Title: Staphylococcus aureus SAOUHSC_01649 (Rhomboid family protein) [Q2FY24]

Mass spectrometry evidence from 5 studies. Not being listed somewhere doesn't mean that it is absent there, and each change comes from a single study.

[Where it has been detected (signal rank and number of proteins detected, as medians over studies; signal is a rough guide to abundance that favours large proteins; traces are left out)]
- cultured cells: no. 980 of 1600 (4 studies, 920 to 1000)

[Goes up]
- ciprofloxacin-resistant Staphylococcus aureus (strain NCTC 8325 background) | A549 cell infection environment vs TSB medium | 2.6× (n=3)
- ciprofloxacin-sensitive Staphylococcus aureus (strain NCTC 8325 background) | A549 cell infection environment vs TSB medium | 2.4× (n=3)

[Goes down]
- Staphylococcus aureus NCTC 8325 cultures in stationary growth phase | 3.13 µM I16 vs DMSO, stationary phase | 1.6× (n=3)

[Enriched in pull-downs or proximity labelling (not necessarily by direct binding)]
- probe-labelled lysate of Staphylococcus aureus NCTC 8325 cells, enriched on avidin beads | 10 uM ML293 probe vs DMSO | 7.1× (n=4)